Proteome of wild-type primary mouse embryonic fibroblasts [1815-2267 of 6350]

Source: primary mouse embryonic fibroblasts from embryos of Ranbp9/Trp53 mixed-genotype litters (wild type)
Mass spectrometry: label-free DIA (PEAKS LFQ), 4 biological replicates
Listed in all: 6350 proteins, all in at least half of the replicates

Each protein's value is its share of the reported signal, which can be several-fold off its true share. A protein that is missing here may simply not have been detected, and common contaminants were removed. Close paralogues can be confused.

Symbol,Protein name,Abundance (ppm)
Sfr1,Swi5-dependent recombination DNA repair protein 1 homolog,100
Ergic3,Endoplasmic reticulum-Golgi intermediate compartment protein 3,100
Rhoc,Rho-related GTP-binding protein RhoC,100
Preb,Guanine nucleotide-exchange factor SEC12,100
Map6,Microtubule-associated protein 6,100
Myg1,MYG1 exonuclease,100
Mtco1,Cytochrome c oxidase subunit 1,99
Ptrh2,"Peptidyl-tRNA hydrolase 2, mitochondrial",99
Cotl1,Coactosin-like protein,99
Lnpk,Endoplasmic reticulum junction formation protein lunapark,99
Zc3h11a,Zinc finger CCCH domain-containing protein 11A,99
Get4,Golgi to ER traffic protein 4 homolog,99
Mtx1,Metaxin-1,99
Lmf2,Lipase maturation factor 2,98
Supt5h,Transcription elongation factor SPT5,98
Rfc2,Replication factor C subunit 2,98
Polr1c,DNA-directed RNA polymerases I and III subunit RPAC1,98
Tmem11,"Transmembrane protein 11, mitochondrial",98
Sec23b,Protein transport protein Sec23B,98
Cul1,Cullin-1,98
Mad2l1,Mitotic spindle assembly checkpoint protein MAD2A,98
Ctnnbl1,Beta-catenin-like protein 1,98
Hmg20a,High mobility group protein 20A,98
Golga2,Golgin subfamily A member 2,98
Carm1,Histone-arginine methyltransferase CARM1,98
Hmgb3,High mobility group protein B3,98
Mre11,Double-strand break repair protein MRE11,98
Tcirg1,V-type proton ATPase subunit a,98
Sptbn4,Spectrin beta chain,97
Mcts1,Malignant T-cell-amplified sequence 1,97
Pex14,Peroxisomal membrane protein PEX14,97
Metap2,Methionine aminopeptidase 2,97
Gm2663,Predicted gene 2663,97
Eif5b,Eukaryotic translation initiation factor 5B,97
Ermp1,Endoplasmic reticulum metallopeptidase 1,97
Alcam,CD166 antigen,97
Crkl,Crk-like protein,97
Elp1,Elongator complex protein 1,97
Mgst3,"Glutathione S-transferase 3, mitochondrial",97
Plpbp,Pyridoxal phosphate homeostasis protein,97
Pfdn4,Prefoldin subunit 4,97
Romo1,Reactive oxygen species modulator 1,97
Sh3glb1,Endophilin-B1,97
Fer1l5,Fer-1-like protein 5,97
Sar1b,Small COPII coat GTPase SAR1B,97
Prpf31,U4/U6 small nuclear ribonucleoprotein Prp31,97
Smtn,Smoothelin,96
Cnpy3,Protein canopy homolog 3,96
Naa25,"N-alpha-acetyltransferase 25, NatB auxiliary subunit",96
Snrpf,Small nuclear ribonucleoprotein F,96
Snap23,Synaptosomal-associated protein 23,96
Ftsj3,pre-rRNA 2'-O-ribose RNA methyltransferase FTSJ3,96
Csnk1a1,Casein kinase I isoform alpha,96
Srp9,Signal recognition particle 9 kDa protein,96
Yme1l1,ATP-dependent zinc metalloprotease YME1L1,96
Sigmar1,Sigma non-opioid intracellular receptor 1,96
P3h2,Prolyl 3-hydroxylase 2,96
Plpp3,Phospholipid phosphatase 3,96
Gstp3,Glutathione S-transferase,96
Pnpt1,"Polyribonucleotide nucleotidyltransferase 1, mitochondrial",96
Uevld,Ubiquitin-conjugating enzyme E2 variant 3,96
Rnmt,mRNA cap guanine-N(7) methyltransferase,96
Mrps22,Small ribosomal subunit protein mS22,96
Grb2,Growth factor receptor-bound protein 2,95
Nup214,Nuclear pore complex protein Nup214,95
Pde12,"2',5'-phosphodiesterase 12",95
Dapk3,Death-associated protein kinase 3,95
Mrps23,Small ribosomal subunit protein mS23,95
Dhrs4,Dehydrogenase/reductase SDR family member 4,95
Zranb2,Zinc finger Ran-binding domain-containing protein 2,95
Cps1,"Carbamoyl-phosphate synthase [ammonia], mitochondrial",95
Tns1,Tensin-1,95
Cops5,COP9 signalosome complex subunit 5,95
Smarcc2,SWI/SNF complex subunit SMARCC2,95
Plscr3,Phospholipid scramblase 3,95
Efhd2,EF-hand domain-containing protein D2,95
Tsfm,"Elongation factor Ts, mitochondrial",95
Slc25a46,Mitochondrial outer membrane protein SLC25A46,95
Golgb1,Golgin B1,95
Ampd2,AMP deaminase 2,94
Ndufs6,"NADH dehydrogenase [ubiquinone] iron-sulfur protein 6, mitochondrial",94
Akt1s1,Proline-rich AKT1 substrate 1,94
Ctbp2,C-terminal-binding protein 2,94
Wdr75,WD repeat-containing protein 75,94
Msto1,Protein misato homolog 1,94
Nifk,MKI67 FHA domain-interacting nucleolar phosphoprotein,94
Nol11,Nucleolar protein 11,94
Specc1,Cytospin-B,94
Lamtor1,Ragulator complex protein LAMTOR1,94
Ncapd2,Condensin complex subunit 1,94
Nudcd2,NudC domain-containing protein 2,94
Pfkl,"ATP-dependent 6-phosphofructokinase, liver type",94
Eif2b4,Translation initiation factor eIF2B subunit delta,94
Papss1,Bifunctional 3'-phosphoadenosine 5'-phosphosulfate synthase 1,94
Rragc,Ras-related GTP-binding protein C,94
Angptl2,Angiopoietin-related protein 2,94
Camk2g,Calcium/calmodulin-dependent protein kinase type II subunit gamma,94
Gar1,H/ACA ribonucleoprotein complex subunit 1,93
Eps8l2,Epidermal growth factor receptor kinase substrate 8-like protein 2,93
Vps26c,Vacuolar protein sorting-associated protein 26C,93
Kpna3,Importin subunit alpha-4,93
Arfgap2,ADP-ribosylation factor GTPase-activating protein 2,93
Gigyf2,GRB10-interacting GYF protein 2,93
Itgb5,Integrin beta-5,93
Wfs1,Wolframin,93
Grb10,Growth factor receptor-bound protein 10,93
Slit2,Slit homolog 2 protein,93
Gmppa,Mannose-1-phosphate guanylyltransferase regulatory subunit alpha,93
Polr2a,DNA-directed RNA polymerase II subunit RPB1,93
Tns3,Tensin-3,93
Ndufa5,NADH dehydrogenase [ubiquinone] 1 alpha subcomplex subunit 5,93
Pno1,RNA-binding protein PNO1,93
Slc25a13,"Electrogenic aspartate/glutamate antiporter SLC25A13, mitochondrial",93
Elmo2,Engulfment and cell motility protein 2,93
Chd5,Chromodomain-helicase-DNA-binding protein 5,93
Ddi2,Protein DDI1 homolog 2,93
Emc2,ER membrane protein complex subunit 2,93
Fblim1,Filamin-binding LIM protein 1,92
Numa1,Nuclear mitotic apparatus protein 1,92
Snx17,Sorting nexin-17,92
Mrps9,Small ribosomal subunit protein uS9m,92
Ubfd1,Ubiquitin domain-containing protein UBFD1,92
Kpna1,Importin subunit alpha-5,92
Noc2l,Nucleolar complex protein 2 homolog,92
Usp10,Ubiquitin carboxyl-terminal hydrolase 10,92
Ube3a,Ubiquitin-protein ligase E3A,92
Ifitm2,Interferon-induced transmembrane protein 2,92
Sptlc1,Serine palmitoyltransferase 1,92
Vps4b,Vacuolar protein sorting-associated protein 4B,92
Kif2a,Kinesin-like protein KIF2A,92
Emc3,ER membrane protein complex subunit 3,92
Trnt1,"CCA tRNA nucleotidyltransferase 1, mitochondrial",92
Plcd1,"1-phosphatidylinositol 4,5-bisphosphate phosphodiesterase delta-1",92
Eloc,Elongin-C,92
Kdsr,3-ketodihydrosphingosine reductase,91
Dag1,Dystroglycan 1,91
Nckap1,Nck-associated protein 1,91
Adgre5,Adhesion G protein-coupled receptor E5,91
Mrps5,Small ribosomal subunit protein uS5m,91
Polr2c,DNA-directed RNA polymerase II subunit RPB3,91
Me3,"NADP-dependent malic enzyme, mitochondrial",91
Cd248,Endosialin,91
Ppp1r8,Nuclear inhibitor of protein phosphatase 1,91
Fech,"Ferrochelatase, mitochondrial",91
Tubg1,Tubulin gamma-1 chain,91
Gnl1,Guanine nucleotide-binding protein-like 1,91
Minpp1,Multiple inositol polyphosphate phosphatase 1,91
Smc4,Structural maintenance of chromosomes protein 4,91
Acp2,Lysosomal acid phosphatase,91
Pbdc1,Protein PBDC1,91
Ddx56,Probable ATP-dependent RNA helicase DDX56,91
Myh11,Myosin-11,91
Las1l,Ribosomal biogenesis protein LAS1L,90
Nup153,Nuclear pore complex protein Nup153,90
Kifbp,KIF-binding protein,90
Clip2,CAP-Gly domain-containing linker protein 2,90
Prss23,Serine protease 23,90
Ppfia1,Ppfia1 protein,90
Ivd,"Isovaleryl-CoA dehydrogenase, mitochondrial",90
Slc25a22,Mitochondrial glutamate carrier 1,90
Spr,Sepiapterin reductase,90
Ptgr3,Prostaglandin reductase-3,90
Atp5f1d,"ATP synthase F(1) complex subunit delta, mitochondrial",90
Sting1,Stimulator of interferon genes protein,90
Tnpo3,Transportin-3,90
Erbin,Erbin,90
Rprd1b,Regulation of nuclear pre-mRNA domain-containing protein 1B,90
Nup62,Nuclear pore glycoprotein p62,90
Thoc3,THO complex subunit 3,89
Vma21,Vacuolar ATPase assembly integral membrane protein Vma21,89
Nisch,Nischarin,89
Celf1,CUGBP Elav-like family member 1,89
Nampt,Nicotinamide phosphoribosyltransferase,89
Dock7,Dedicator of cytokinesis protein 7,89
Rrp1,Ribosomal RNA processing protein 1 homolog A,89
Pvr,Poliovirus receptor,89
Cpox,"Oxygen-dependent coproporphyrinogen-III oxidase, mitochondrial",89
Gstm1,Glutathione S-transferase Mu 1,89
Flot2,Flotillin-2,89
Htra2,"Serine protease HTRA2, mitochondrial",89
Ddx47,Probable ATP-dependent RNA helicase DDX47,89
Bak1,Bcl-2 homologous antagonist/killer,89
Myo1e,Unconventional myosin-Ie,89
Pabpn1l,Embryonic polyadenylate-binding protein 2,89
Ctdp1,RNA polymerase II subunit A C-terminal domain phosphatase,89
Pip4p2,"Type 2 phosphatidylinositol 4,5-bisphosphate 4-phosphatase",89
Aga,N(4)-(beta-N-acetylglucosaminyl)-L-asparaginase,89
Ylpm1,YLP motif-containing protein 1,89
Tmem119,Transmembrane protein 119,89
Hkdc1,Hexokinase HKDC1,89
Prkacb,cAMP-dependent protein kinase catalytic subunit beta,89
Wdr82,WD repeat-containing protein 82,89
Sltm,SAFB-like transcription modulator,89
Ncs1,Neuronal calcium sensor 1,89
Mcu,"Calcium uniporter protein, mitochondrial",89
Camk2a,Calcium/calmodulin-dependent protein kinase type II subunit alpha,89
Clpp,"ATP-dependent Clp protease proteolytic subunit, mitochondrial",89
Mia2,Melanoma inhibitory activity protein 2,89
Rpl7l1,Large ribosomal subunit protein uL30-like 1,88
Etfdh,"Electron transfer flavoprotein-ubiquinone oxidoreductase, mitochondrial",88
Hat1,Histone acetyltransferase type B catalytic subunit,88
Hdgfl2,Hepatoma-derived growth factor-related protein 2,88
Plvap,Plasmalemma vesicle-associated protein,88
Cbx1,Chromobox protein homolog 1,88
Mrpl45,Large ribosomal subunit protein mL45,88
Dnttip2,Deoxynucleotidyltransferase terminal-interacting protein 2,88
Lsm7,U6 snRNA-associated Sm-like protein LSm7,88
Cdc16,Cell division cycle protein 16 homolog,88
Pafah1b3,Platelet-activating factor acetylhydrolase IB subunit alpha1,88
Tfg,TFG protein,88
Mcts2,Malignant T-cell-amplified sequence 2,88
Adnp,Activity-dependent neuroprotector homeobox protein,88
Ghitm,Growth hormone-inducible transmembrane protein,88
Nid1,Nidogen-1,88
Pcyox1l,Prenylcysteine oxidase 1-like,88
Srp72,Signal recognition particle subunit SRP72,87
Vti1b,Vesicle transport through interaction with t-SNAREs homolog 1B,87
Nes,Nestin,87
Slirp,"SRA stem-loop-interacting RNA-binding protein, mitochondrial",87
Hectd1,E3 ubiquitin-protein ligase HECTD1,87
IntS13,Integrator complex subunit 13,87
Mdn1,Midasin,87
Ptpn9,Tyrosine-protein phosphatase non-receptor type 9,87
Smpd4,Sphingomyelin phosphodiesterase 4,87
Tsr1,Pre-rRNA-processing protein TSR1 homolog,87
Copz2,Coatomer subunit zeta-2,87
Nit2,Omega-amidase NIT2,87
Vkorc1l1,Vitamin K epoxide reductase complex subunit 1-like protein 1,87
Sart3,"Spliceosome associated factor 3, U4/U6 recycling protein",87
Dap3,Small ribosomal subunit protein mS29,87
Clpx,"ATP-dependent clpX-like chaperone, mitochondrial",87
Slc7a5,Large neutral amino acids transporter small subunit 1,87
Baz1b,Tyrosine-protein kinase BAZ1B,87
Pwp2,Periodic tryptophan protein 2 homolog,87
Chp1,Calcineurin B homologous protein 1,87
Pigs,GPI-anchor transamidase component PIGS,87
Pin1,Peptidyl-prolyl cis-trans isomerase NIMA-interacting 1,87
Ufl1,E3 UFM1-protein ligase 1,87
Abcb10,"ATP-binding cassette sub-family B member 10, mitochondrial",87
Adgrf5,Adhesion G protein-coupled receptor F5,87
Ppp4c,Serine/threonine-protein phosphatase 4 catalytic subunit,87
Bud31,Protein BUD31 homolog,86
Rab3gap1,Rab3 GTPase-activating protein catalytic subunit,86
Srp14,Signal recognition particle 14 kDa protein,86
Apool,MICOS complex subunit Mic27,86
Arl3,ADP-ribosylation factor-like protein 3,86
Vps26b,Vacuolar protein sorting-associated protein 26B,86
Dis3,Exosome complex exonuclease RRP44,86
Polr2g,DNA-directed RNA polymerase II subunit RPB7,86
Vamp7,Vesicle-associated membrane protein 7,86
Tbc1d17,TBC1 domain family member 17,86
Zfr,Zinc finger RNA-binding protein,86
Rbfox2,RNA binding protein fox-1 homolog 2,86
Cluh,Clustered mitochondria protein homolog,86
Gale,UDP-glucose 4-epimerase,86
Slc7a1,High affinity cationic amino acid transporter 1,86
Bpnt2,"Golgi-resident adenosine 3',5'-bisphosphate 3'-phosphatase",86
Tmem106b,Transmembrane protein 106B,86
Ppih,Peptidyl-prolyl cis-trans isomerase H,86
Heatr3,HEAT repeat-containing protein 3,86
Tsg101,Tumor susceptibility gene 101 protein,86
Nae1,NEDD8-activating enzyme E1 regulatory subunit,86
Pcmt1,Protein-L-isoaspartate(D-aspartate) O-methyltransferase,86
Faf1,FAS-associated factor 1,86
Wdr33,pre-mRNA 3' end processing protein WDR33,86
Wdr77,Methylosome protein WDR77,86
Pbxip1,Pre-B-cell leukemia transcription factor-interacting protein 1,86
Akap8,A-kinase anchor protein 8,85
Thoc1,THO complex subunit 1,85
Mtx2,Metaxin-2,85
Chmp3,Charged multivesicular body protein 3,85
Mmgt1,ER membrane protein complex subunit 5,85
Mpst,3-mercaptopyruvate sulfurtransferase,85
Ddhd2,Triacylglycerol hydrolase DDHD2,85
Pgm2,Phosphopentomutase,85
Synpo,Synaptopodin,85
Ssu72,RNA polymerase II subunit A C-terminal domain phosphatase SSU72,85
Emc4,ER membrane protein complex subunit 4,85
Cbr1,Carbonyl reductase [NADPH] 1,85
Czib,CXXC motif containing zinc binding protein,85
Ctps2,CTP synthase 2,85
Tubgcp3,Gamma-tubulin complex component 3,85
Emc7,Endoplasmic reticulum membrane protein complex subunit 7,85
Mypn,Myopalladin,85
Cdc73,Parafibromin,85
Dnajc13,DnaJ heat shock protein family (Hsp40) member C13,85
Thoc2,THO complex subunit 2,85
Memo1,Protein MEMO1,85
Abhd10,"Palmitoyl-protein thioesterase ABHD10, mitochondrial",85
Fam98b,Protein FAM98B,85
Igf1r,Insulin-like growth factor 1 receptor,85
Cst3,Cystatin-C,84
Crk,Adapter molecule crk,84
Mtnd1,NADH-ubiquinone oxidoreductase chain 1,84
Gbf1,Golgi-specific brefeldin A-resistance guanine nucleotide exchange factor 1,84
Rbfox1,RNA binding protein fox-1 homolog 1,84
Ccar2,Cell cycle and apoptosis regulator protein 2,84
Rrm2,Ribonucleoside-diphosphate reductase subunit M2,84
Tspan6,Tetraspanin-6,84
Bcat2,"Branched-chain-amino-acid aminotransferase, mitochondrial",84
Lzic,Protein LZIC,84
Dbnl,Drebrin-like protein,84
Mrpl15,Large ribosomal subunit protein uL15m,84
Exosc9,Exosome complex component RRP45,84
Aaas,Aladin,84
Aatf,Protein AATF,84
Tomm34,Mitochondrial import receptor subunit TOM34,84
Mbd3,Methyl-CpG-binding domain protein 3,83
Ube4b,Ubiquitin conjugation factor E4 B,83
Cdk2,Cyclin-dependent kinase 2,83
Ptpn23,Tyrosine-protein phosphatase non-receptor type 23,83
Fam136a,Protein FAM136A,83
Plekhh2,Pleckstrin homology domain-containing family H member 2,83
Pgm1,Phosphoglucomutase-1,83
Arfip1,Arfaptin-1,83
Luc7l3,Luc7-like protein 3,83
Dhrs7b,Dehydrogenase/reductase SDR family member 7B,83
Polr2b,DNA-directed RNA polymerase II subunit RPB2,83
Rhot1,Mitochondrial Rho GTPase 1,83
Xxylt1,Xyloside xylosyltransferase 1,83
Papss2,Bifunctional 3'-phosphoadenosine 5'-phosphosulfate synthase 2,83
Tubb4b,Tubulin beta-4B chain,83
Cyb5b,Cytochrome b5 type B,83
Xpo5,Exportin-5,83
Maged2,Melanoma-associated antigen D1,83
Smarcb1,SWI/SNF-related matrix-associated actin-dependent regulator of chromatin subfamily B member 1,83
Ldhb,L-lactate dehydrogenase B chain,83
Poglut3,Protein O-glucosyltransferase 3,83
Eif2b5,Translation initiation factor eIF2B subunit epsilon,82
Ssbp1,"Single-stranded DNA-binding protein, mitochondrial",82
Raver1,Ribonucleoprotein PTB-binding 1,82
Rbm12,RNA-binding protein 12,82
Ptbp3,Polypyrimidine tract-binding protein 3,82
Dnaja3,"DnaJ homolog subfamily A member 3, mitochondrial",82
Mrpl22,Large ribosomal subunit protein uL22m,82
Strn,Striatin,82
Actr1b,Beta-centractin,82
Rrp9,U3 small nucleolar RNA-interacting protein 2,82
Pnn,Pinin,82
Exosc6,Exosome complex component MTR3,82
Cog7,Conserved oligomeric Golgi complex subunit 7,82
Il1rn,Interleukin-1 receptor antagonist protein,82
Cul4b,Cullin-4B,82
Postn,Periostin,82
Irf2bp2,Interferon regulatory factor 2-binding protein 2,82
Fcsk,L-fucose kinase,82
Pdk3,"[Pyruvate dehydrogenase (acetyl-transferring)] kinase isozyme 3, mitochondrial",82
Lmo7,LIM domain only 7,82
Tmed1,Transmembrane emp24 domain-containing protein 1,82
Atxn2,Ataxin-2,82
Mrps6,Small ribosomal subunit protein bS6m,82
Selenom,Selenoprotein M,82
Vrk1,Serine/threonine-protein kinase VRK1,82
Fndc3a,Fibronectin type-III domain-containing protein 3A,82
Comtd1,Catechol O-methyltransferase domain-containing protein 1,81
Prkaca,cAMP-dependent protein kinase catalytic subunit alpha,81
Cryab,Alpha-crystallin B chain,81
Eps15,Epidermal growth factor receptor substrate 15,81
Ubap2,Ubiquitin-associated protein 2,81
Pmm2,Phosphomannomutase 2,81
Tbl3,Transducin beta-like protein 3,81
Ndufa11,NADH dehydrogenase [ubiquinone] 1 alpha subcomplex subunit 11,81
Eea1,Early endosome antigen 1,81
Skic3,Superkiller complex protein 3,81
Ndufa6,NADH dehydrogenase [ubiquinone] 1 alpha subcomplex subunit 6,81
Map1a,Microtubule-associated protein 1A,81
Pwp1,Periodic tryptophan protein 1 homolog,81
Cops8,COP9 signalosome complex subunit 8,81
Rrp15,RRP15-like protein,81
Mrpl40,Large ribosomal subunit protein mL40,81
Poglut1,Protein O-glucosyltransferase 1,81
Tmem165,Putative divalent cation/proton antiporter TMEM165,81
Arid1a,AT-rich interactive domain-containing protein 1A,81
Rpa2,Replication protein A 32 kDa subunit,81
Hs2st1,Heparan sulfate 2-O-sulfotransferase 1,81
Cdc23,Cell division cycle protein 23 homolog,81
Cebpz,CCAAT/enhancer-binding protein zeta,81
Ifi211,Interferon-activable protein 211,81
Gtf2f2,General transcription factor IIF subunit 2,80
Tbl1x,F-box-like/WD repeat-containing protein TBL1X,80
Mta1,Metastasis-associated protein MTA1,80
Ccar1,Cell division cycle and apoptosis regulator protein 1,80
Pon2,Serum paraoxonase/arylesterase 2,80
Eps15l1,Epidermal growth factor receptor substrate 15-like 1,80
Utp4,U3 small nucleolar RNA-associated protein 4 homolog,80
Ddx50,ATP-dependent RNA helicase DDX50,80
Eif4a2,Eukaryotic initiation factor 4A-II,80
Arfgef2,Brefeldin A-inhibited guanine nucleotide-exchange protein 2,80
Rbm26,RNA-binding protein 26,80
Cep350,Centrosome-associated protein 350,80
Gpc5,Glypican-5,80
Jpt1,Jupiter microtubule associated homolog 1,80
Obsl1,Obscurin-like protein 1,80
Piezo1,Piezo-type mechanosensitive ion channel component 1,80
Exosc8,Exosome complex component RRP43,80
Eci2,Enoyl-CoA delta isomerase 2,80
Swi5,DNA repair protein SWI5 homolog,80
Fah,Fumarylacetoacetase,80
Kntc1,Kinetochore-associated protein 1,80
Tor1aip2,Torsin-1A-interacting protein 2,80
Ube2j1,Ubiquitin-conjugating enzyme E2 J1,80
Des,Desmin,80
Trip12,E3 ubiquitin-protein ligase TRIP12,80
Apip,Methylthioribulose-1-phosphate dehydratase,80
Ogfr,Opioid growth factor receptor,80
Impact,Protein IMPACT,80
Zw10,Centromere/kinetochore protein zw10 homolog,80
Dpf2,Zinc finger protein ubi-d4,80
Pawr,PRKC apoptosis WT1 regulator protein,80
Fam177a1,Protein FAM177A1,80
Smc3,Structural maintenance of chromosomes protein 3,79
P4ha3,Prolyl 4-hydroxylase subunit alpha-3,79
Tspan3,Tetraspanin-3,79
Capn1,Calpain-1 catalytic subunit,79
Mrpl37,Large ribosomal subunit protein mL37,79
Cbr3,Carbonyl reductase [NADPH] 3,79
Atp6v1h,V-type proton ATPase subunit H,79
Hebp1,Heme-binding protein 1,79
Sorcs2,VPS10 domain-containing receptor SorCS2,79
Stk24,Serine/threonine-protein kinase 24,79
Itm2b,Integral membrane protein 2B,79
Arhgef2,Rho guanine nucleotide exchange factor 2,79
Emc8,ER membrane protein complex subunit 8,79
Tes,Testin,79
Ilvbl,2-hydroxyacyl-CoA lyase 2,79
Mfsd10,Major facilitator superfamily domain-containing protein 10,79
Ubxn1,UBX domain-containing protein 1,79
Plrg1,Pleiotropic regulator 1,79
Impdh1,Inosine-5'-monophosphate dehydrogenase 1,79
Vbp1,Prefoldin subunit 3,79
Utp6,U3 small nucleolar RNA-associated protein 6 homolog,79
Ppp1r7,Protein phosphatase 1 regulatory subunit 7,78
Arih1,E3 ubiquitin-protein ligase ARIH1,78
Jup,Junction plakoglobin,78
Lemd2,LEM domain-containing protein 2,78
Asl,Argininosuccinate lyase,78
Ifi205a,Interferon-activable protein 205-A,78
Hccs,Holocytochrome c-type synthase,78
Akt1,RAC-alpha serine/threonine-protein kinase,78
Spryd4,SPRY domain-containing protein 4,78
Ado,2-aminoethanethiol dioxygenase,78
Pak1ip1,p21-activated protein kinase-interacting protein 1,78
Eif1ax,"Eukaryotic translation initiation factor 1A, X-chromosomal",78
Mpdu1,Mannose-P-dolichol utilization defect 1 protein,78
Strip1,Striatin-interacting protein 1,78
Arhgef25,Rho guanine nucleotide exchange factor 25,78
Dhx8,ATP-dependent RNA helicase DHX8,78
Ppp3r1,Calcineurin subunit B type 1,78
Dnajc11,DnaJ homolog subfamily C member 11,78
Mboat7,Membrane-bound acylglycerophosphatidylinositol O-acyltransferase MBOAT7,78
Nup35,Nucleoporin NUP35,78
Aldh4a1,"Delta-1-pyrroline-5-carboxylate dehydrogenase, mitochondrial",78
Ncor2,Nuclear receptor corepressor 2,78